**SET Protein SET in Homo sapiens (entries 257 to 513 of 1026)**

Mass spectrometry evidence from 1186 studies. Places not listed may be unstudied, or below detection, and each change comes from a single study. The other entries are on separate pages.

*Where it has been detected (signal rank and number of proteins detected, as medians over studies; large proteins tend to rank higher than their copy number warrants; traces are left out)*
* mature monocyte-derived dendritic cells (Homo sapiens with human herpesvirus 1)	#230 of 3800 (1 study)
* H292 cells	#150 of 1700 (1 study)
* A431 cells	#290 of 6200 (2 studies, 110 to 480)
* GP2d cells	#300 of 6200 (1 study)
* HPAF-II cells	#230 of 3800 (2 studies, 230 to 240)
* Hep3B2.1-7 cells	#300 of 6600 (1 study)
* OE33 cells	#260 of 4600 (2 studies, 180 to 330)
* C3A cells	#220 of 3400 (1 study)
* Huh7 cells (Homo sapiens with SARS coronavirus)	#300 of 6500 (1 study)
* conventional CD4+ T cells	#210 of 3000 (1 study)
* SU-DIPGXIII cells	#190 of 2600 (1 study)
* ALL-SIL cells	#220 of 3300 (1 study)
* LS1034 cells	#340 of 7900 (1 study)
* A549 cells (Homo sapiens with Severe acute respiratory syndrome coronavirus 2)	#240 of 4100 (4 studies, 52 to 400)
* induced hepatocytes	#290 of 5900 (1 study)
* PL-21 cells	#290 of 5700 (1 study)
* UPMD2 cells	#220 of 3200 (1 study)
* low-density neutrophils	#220 of 3200 (1 study)
* Hs 766T cells	#190 of 2400 (2 studies)
* ECRF24 cells	#230 of 3300 (1 study)
* MDA-MB-231 cells	#280 of 4900 (29 studies, middle half 200 to 460)
* H441 cells	#340 of 7600 (3 studies, 340 to 390)
* jejunal enteroids	#320 of 6700 (1 study)
* cultured breast cell line	#330 of 6900 (1 study)
* Capan-2 cells	#200 of 2400 (3 studies, 170 to 260)
* MelJuSo cells	#280 of 5000 (2 studies, 200 to 360)
* pancreatic islets	#270 of 4700 (3 studies, 240 to 530)
* tumor pericytes	#300 of 5600 (1 study)
* SK-N-SH cells (Homo sapiens with Japanese encephalitis virus)	#230 of 3200 (1 study)
* cholangiocytes	#350 of 7500 (1 study)
* aortic smooth muscle cells	#290 of 5300 (1 study)
* HEK293A cells	#270 of 4400 (1 study)
* PSN1 cells	#390 of 8900 (1 study)
* Caki-1 cells	#220 of 2800 (2 studies, 53 to 380)
* HPB-ALL cells	#230 of 3200 (1 study)
* medulloblastoma	#360 of 7700 (2 studies, 280 to 450)
* prostate tumor xenograft	#160 of 1500 (1 study)
* Burkitt lymphoma tumor	#290 of 4900 (1 study)
* SK-N-SH cells (Homo sapiens with West Nile virus)	#240 of 3200 (1 study)
* MDA-MB-468 cells	#340 of 6700 (3 studies, 250 to 1100)
* CD4+ T cells	#220 of 2700 (5 studies, 68 to 2600)
* A549 cells	#330 of 6200 (26 studies, middle half 180 to 450)
* HFFF-TERT fibroblasts (Homo sapiens with human cytomegalovirus)	#320 of 5800 (1 study)
* pancreatic cancer cells	#340 of 6300 (3 studies, 120 to 900)
* SUIT-2 cells	#200 of 2300 (2 studies, 190 to 220)
* PC-3 cells	#320 of 5800 (10 studies, middle half 280 to 560)
* THP-1 macrophages	#300 of 4800 (9 studies, middle half 240 to 410)
* HL-60 cells	#320 of 5500 (4 studies, 150 to 2700)
* CD8+ T cells	#220 of 2600 (3 studies, 200 to 230)
* OMM2.3 cells	#250 of 3300 (1 study)
* bone marrow leukemic blasts	#200 of 2200 (1 study)
* OCI-Ly1 cells	#390 of 7900 (1 study)
* Huh7 cells	#370 of 7200 (11 studies, middle half 170 to 680)
* SK-N-SH cells	#250 of 3300 (1 study)
* cultured adipocytes	#340 of 6000 (1 study)
* colorectal tumor	#350 of 6100 (3 studies, 270 to 550)
* HSB-2 cells	#260 of 3300 (1 study)
* BT-20 cells	#350 of 6000 (2 studies, 77 to 620)
* kidney tubular epithelial cells	#430 of 9200 (1 study)
* pelvis	#330 of 5400 (1 study)
* CD34+ hematopoietic stem/progenitor cells	#380 of 7000 (1 study)
* dermal interstitial fluid	#160 of 1300 (1 study)
* NCI-H1650 cells	#260 of 3300 (1 study)
* IGROV1 cells	#330 of 5200 (1 study)
* choroid plexus organoids	#370 of 6300 (1 study)
* OECM-1 cells	#380 of 6700 (1 study)
* lymph node	#210 of 2000 (1 study)
* THP-1 cells	#330 of 5000 (16 studies, middle half 240 to 580)
* QBI-293 cells	#390 of 7000 (1 study)
* Caco-2 cells (Homo sapiens with Severe acute respiratory syndrome coronavirus 2)	#340 of 5200 (3 studies, 65 to 530)
* cerebral organoids	#380 of 6500 (6 studies, 140 to 1100)
* B cells	#250 of 2900 (3 studies, 120 to 480)
* rectal cancer	#300 of 4000 (1 study)
* umbilical vein endothelial cells	#360 of 5900 (3 studies, 250 to 420)
* Panc-1 cells	#360 of 5900 (7 studies, 130 to 440)
* THP-1 cells (Homo sapiens with Mycobacterium marinum)	#260 of 3100 (1 study)
* liver metastasis	#400 of 7000 (1 study)
* Ewing sarcoma xenograft tumors (Homo sapiens with Mus musculus)	#360 of 5600 (1 study)
* SK-HEP-1 cells	#290 of 3600 (1 study)
* foreskin fibroblasts	#250 of 2800 (2 studies, 160 to 350)
* head and neck squamous cell carcinoma tumor	#460 of 9200 (1 study)
* cytotrophoblast progenitor cells	#260 of 2900 (1 study)
* KURAMOCHI cells	#350 of 5100 (1 study)
* HPNE cells	#340 of 4900 (1 study)
* embryo	#170 of 1200 (1 study)
* CCRF-CEM cells	#300 of 3600 (1 study)
* ileum	#290 of 3500 (1 study)
* brain microvascular endothelial cells	#340 of 4900 (5 studies, 150 to 480)
* iPSC-derived endothelial cells	#410 of 6700 (1 study)
* monocyte-derived mature dendritic cells (Homo sapiens with Human alphaherpesvirus 1)	#310 of 3900 (1 study)
* placenta	#220 of 2000 (2 studies, 180 to 270)
* pancreatic cancer cell lines	#300 of 3500 (1 study)
* 293T cells	#370 of 5400 (2 studies, 180 to 560)
* H4 cells	#360 of 5100 (1 study)
* breast tumor	#350 of 4600 (5 studies, 180 to 660)
* HFE cells	#210 of 1700 (1 study)
* NUGC cells	#240 of 2200 (1 study)
* colorectal cancer organoids	#350 of 4600 (4 studies, 310 to 440)
* OCI-AML3 cells	#370 of 5200 (2 studies, 200 to 550)
* Flp-In 293 cells	#450 of 7700 (1 study)
* NCM460 cells	#190 of 1300 (1 study)
* astrocytes	#330 of 4000 (3 studies, 300 to 770)
* Tig120 fibroblasts	#310 of 3500 (1 study)
* KARPAS-45 cells	#300 of 3400 (1 study)
* P12-ICHIKAWA cells	#300 of 3300 (1 study)
* lung microvascular endothelial cells	#360 of 4600 (1 study)
* RPE-1 cells	#200 of 1300 (3 studies, 110 to 330)
* CD4+ CAR-T cells	#380 of 5100 (1 study)
* SK-MEL-239 cells	#370 of 4700 (1 study)
* gingival fibroblasts (Homo sapiens with Human alphaherpesvirus 1)	#390 of 5200 (1 study)
* VL-17A cells	#420 of 6100 (1 study)
* MOLT-16 cells	#320 of 3400 (1 study)
* ES-2 cells	#380 of 4800 (1 study)
* HSC-6 cells	#310 of 3200 (1 study)
* ACHN cells	#320 of 3400 (1 study)
* retina	#350 of 4100 (2 studies, 340 to 360)
* NIH:OVCAR-3 cells	#380 of 4900 (1 study)
* Caki-2 cells	#320 of 3300 (1 study)
* naive pluripotent stem cells	#360 of 4300 (1 study)
* HaCaT cells (Homo sapiens with Human alphaherpesvirus 1)	#420 of 5800 (1 study)
* dermal microvascular endothelial cells	#450 of 6700 (2 studies, 330 to 580)
* maternal-fetal contact region	#200 of 1200 (1 study)
* astrocytes (Homo sapiens with Human immunodeficiency virus 1 with Severe acute respiratory syndrome coronavirus 2)	#420 of 5600 (1 study)
* A-498 cells	#410 of 5300 (2 studies, 290 to 540)
* Flp-In T-REx 293 cells	#520 of 8300 (1 study)
* luminal progenitor cells	#440 of 5800 (1 study)
* cortical organoids	#400 of 4900 (4 studies, 240 to 1200)
* RKO cells	#430 of 5600 (6 studies, 75 to 830)
* ReN-derived astrocytes	#280 of 2300 (1 study)
* urinary bladder	#390 of 4600 (1 study)
* mesangial cells	#480 of 6800 (1 study)
* coronary artery endothelial cells	#400 of 4700 (3 studies, 200 to 860)
* acute myeloid leukemia cells	#380 of 4300 (1 study)
* HUVEC	#460 of 6300 (6 studies, 110 to 1800)
* A549 cells (Homo sapiens with Simian adenovirus Y25 with Severe acute respiratory syndrome coronavirus 2)	#470 of 6400 (1 study)
* SiHa cells	#220 of 1400 (1 study)
* CD4+CCR6+ T cells	#420 of 5000 (1 study)
* JHOC-5 cells	#500 of 6900 (2 studies, 160 to 830)
* EA.hy926 cells	#530 of 7900 (2 studies, 180 to 890)
* RCC4 cells	#480 of 6300 (1 study)
* organotypic epidermis	#500 of 6700 (1 study)
* HK-2 cells	#420 of 4600 (2 studies, 370 to 460)
* AsPC-1 cells	#420 of 4600 (2 studies, 240 to 600)
* cancer cell lines	#510 of 6900 (2 studies, 500 to 530)
* skull	#400 of 4200 (2 studies, 360 to 440)
* spleen	#350 of 3200 (1 study)
* SNU-C5 cells (Homo sapiens with Escherichia coli)	#590 of 9100 (1 study)
* pancreatic β-like cell spheroids	#300 of 2400 (1 study)
* Calu-3 cells (Homo sapiens with Severe acute respiratory syndrome coronavirus 2)	#540 of 7400 (4 studies, 330 to 1100)
* monocyte-derived macrophages	#470 of 5800 (5 studies, 100 to 940)
* SK-BR-3 cells	#470 of 5700 (2 studies, 47 to 900)
* neuroepithelial stem cells	#360 of 3200 (1 study)
* astrocytes (Homo sapiens with Severe acute respiratory syndrome coronavirus 2)	#470 of 5600 (1 study)
* BJ-5ta cells	#510 of 6400 (1 study)
* HEK293 Flp-In cells	#590 of 8400 (1 study)
* intermediate monocytes	#420 of 4100 (1 study)
* 293T cells (Homo sapiens with Severe acute respiratory syndrome coronavirus 2)	#570 of 7600 (1 study)
* C-28/I2 cells	#400 of 3800 (1 study)
* iPSC-derived microglia	#530 of 6500 (3 studies, 310 to 1400)
* vertebral bone marrow	#180 of 760 (1 study)
* placenta barrier model	#560 of 7000 (1 study)
* CFPAC-1 cells	#310 of 2200 (2 studies, 290 to 340)
* brainstem organoids	#370 of 3000 (1 study)
* HepAD38 cells	#440 of 4400 (1 study)
* pancreatic neuroendocrine neoplasm	#560 of 7000 (1 study)
* Calu-3 cells	#580 of 7400 (2 studies, 460 to 700)
* dermal fibroblasts	#510 of 5700 (8 studies, middle half 390 to 1100)
* HMC3 cells	#610 of 8100 (2 studies, 210 to 1000)
* NLF cells	#400 of 3600 (1 study)
* glioblastoma stem cells	#400 of 3400 (1 study)
* lymphoblastoid cells	#410 of 3600 (2 studies, 180 to 640)
* KBM-7 cells	#600 of 7500 (1 study)
* T2 cells	#480 of 4700 (1 study)
* MKN cells	#330 of 2200 (1 study)
* NBL-S cells	#440 of 3900 (1 study)
* UPMM3 cells	#400 of 3200 (1 study)
* meningioma	#280 of 1600 (2 studies, 240 to 320)
* H226 cells	#400 of 3100 (1 study)
* SUP-T1 cells	#400 of 3100 (1 study)
* hippocampal graft (Homo sapiens with Mus musculus)	#630 of 7600 (1 study)
* skin	#420 of 3400 (11 studies, middle half 360 to 600)
* cartilage chondrocytes	#400 of 3100 (1 study)
* prostate	#360 of 2500 (3 studies, 210 to 570)
* OCI cells	#390 of 2900 (1 study)
* bile duct	#380 of 2800 (2 studies, 190 to 580)
* ovarian carcinoma	#480 of 4400 (1 study)
* WPMY-1 cells	#400 of 3100 (1 study)
* SNU-C5 cells	#650 of 8000 (1 study)
* A673 cells	#570 of 5900 (2 studies, 340 to 790)
* fibroblasts (Homo sapiens with human cytomegalovirus)	#600 of 6600 (1 study)
* CHLA-266 cells	#390 of 2700 (1 study)
* HFF-1 cells	#580 of 6000 (2 studies, 140 to 1000)
* OSU-CLL cells	#220 of 840 (1 study)
* UPMM2 cells	#420 of 3000 (1 study)
* LOUCY cells	#460 of 3600 (1 study)
* articular chondrocytes	#650 of 7200 (1 study)
* UMRC-2 cells	#380 of 2400 (1 study)
* coronary artery smooth muscle cells	#460 of 3600 (2 studies, 300 to 620)
* iPSC-derived cortical neurons	#570 of 5500 (2 studies, 120 to 1000)
* tonsil	#470 of 3600 (2 studies, 300 to 630)
* Purkinje cells	#460 of 3400 (1 study)
* differentiated neurons	#450 of 3200 (1 study)
* glioblastoma cells	#560 of 5000 (4 studies, 43 to 1800)
* NB1 cells	#730 of 8300 (2 studies, 660 to 790)
* ABC-1 cells	#470 of 3300 (1 study)
* Huh7 cells (Homo sapiens with Severe acute respiratory syndrome coronavirus 2)	#620 of 5900 (2 studies, 260 to 980)
* NCI-H23 cells	#630 of 6100 (2 studies, 600 to 670)
* PEER cells	#470 of 3400 (1 study)
* SW1990 cells	#680 of 7000 (1 study)
* U1 cells (Homo sapiens with Human immunodeficiency virus 1)	#660 of 6400 (1 study)
* LN-229 cells	#440 of 2900 (1 study)
* colon goblet cells	#680 of 6800 (1 study)
* iPSC-derived midbrain dopaminergic neurons	#680 of 6800 (2 studies, 260 to 1100)
* epithelium overlying fibroblastic foci	#420 of 2500 (1 study)
* trophoblast stem cells	#600 of 5200 (2 studies, 540 to 670)
* Expi293F cells	#490 of 3400 (1 study)
* BT-549 cells	#640 of 5900 (4 studies, 170 to 1300)
* bone marrow mesenchymal stem cells	#620 of 5500 (2 studies, 510 to 740)
* OV231 cells	#710 of 7200 (1 study)
* Huh7 cells (Homo sapiens with MERS coronavirus)	#700 of 6900 (1 study)
* MRC-5 cells	#580 of 4700 (2 studies, 320 to 840)
* SW480 and SW620 cells	#510 of 3700 (1 study)
* pancreatic tumor stroma	#370 of 1900 (1 study)
* mammary epithelial and breast cancer cell lines	#560 of 4300 (1 study)
* pancreatic tumor	#750 of 7600 (3 studies, 400 to 1300)
* DAOY cells	#660 of 5900 (2 studies, 170 to 1200)
* pericytes (Homo sapiens with Severe acute respiratory syndrome coronavirus 2)	#700 of 6500 (1 study)
* skin tumor	#700 of 6500 (1 study)
* NCI-H838 cells	#480 of 3100 (1 study)
* podocytes	#430 of 2400 (1 study)
* tumor	#690 of 6200 (1 study)
* ovary	#530 of 3600 (2 studies, 500 to 550)
* WM-266-4 cells	#440 of 2500 (1 study)
* iPSC-derived astrocytes (Homo sapiens with JC polyomavirus)	#770 of 7600 (1 study)
* honeycomb cyst airway	#530 of 3500 (1 study)
* jejunal mucosa	#710 of 6400 (1 study)
* NCI-H292 cells	#400 of 2000 (1 study)
* NCI-H1975 cells	#490 of 3000 (1 study)
* endometrial organoids	#290 of 1100 (1 study)
* epidermis	#390 of 1800 (2 studies, 270 to 500)
* OVSAHO cells	#640 of 5000 (1 study)
* CaOV3 cells	#640 of 5000 (1 study)
* skin fibroblasts	#660 of 5100 (4 studies, 220 to 2700)
* HEK293T cells (Homo sapiens with Human immunodeficiency virus 2)	#260 of 820 (1 study)
* induced neurons	#710 of 5900 (5 studies, 58 to 2200)
* lung tumor	#640 of 4700 (3 studies, 230 to 930)
* MD55A3 cells	#810 of 7700 (1 study)
* neutrophils	#500 of 2800 (4 studies, 290 to 710)
* LM2 cells	#800 of 7400 (1 study)
* CuFi-5 cells	#570 of 3700 (1 study)
* pericytes (Homo sapiens with Human immunodeficiency virus 1 with Severe acute respiratory syndrome coronavirus 2)	#770 of 6500 (1 study)
* adrenal gland	#760 of 6300 (3 studies, 710 to 1100)
* mitral valve	#520 of 3000 (1 study)
* right ventricle myocardium	#490 of 2600 (1 study)
* small airway	#500 of 2600 (1 study)
* cortex-derived Silk-Ovarioids	#230 of 580 (1 study)
* iPSC-derived neural cells	#890 of 8300 (1 study)